PF3D7_1353900 – Proteasome subunit alpha type, Plasmodium falciparum

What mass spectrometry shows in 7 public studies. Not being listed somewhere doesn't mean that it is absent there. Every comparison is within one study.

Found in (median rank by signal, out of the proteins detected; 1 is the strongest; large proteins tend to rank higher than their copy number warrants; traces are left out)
- cultured cells: rank 190 of 3800 (2 studies, 110 to 280)
- stage V gametocytes: rank 160 of 2300 (1 study)
- asexual blood stage (Plasmodium falciparum with Homo sapiens): rank 290 of 5900 (1 study)
- gametocytes: rank 580 of 4300 (1 study)
- cultured cells (Plasmodium falciparum with Homo sapiens): rank 650 of 2500 (1 study)

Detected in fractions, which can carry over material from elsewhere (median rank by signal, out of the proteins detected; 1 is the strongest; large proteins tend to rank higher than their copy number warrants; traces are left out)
- gametocytes, 35-45% sucrose fraction: rank 430 of 1700 (1 study)
- gametocytes, 25-35% sucrose fraction: rank 430 of 1600 (1 study)
- gametocytes, 45-60% sucrose fraction: rank 460 of 1700 (1 study)

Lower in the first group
- GID2 knockout vs wild type [Plasmodium falciparum parasites in cultured human red blood cells, whole cell lysate]: 1.6x (n=5)

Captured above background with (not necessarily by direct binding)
- PfAP2-P-3HA pull-down vs control pull-down [anti-HA immunoprecipitates from Plasmodium falciparum DiCre clone II3 parasites in human erythrocytes at 16 h post-invasion]: quantified only in PfAP2-P-3HA IP (n=3)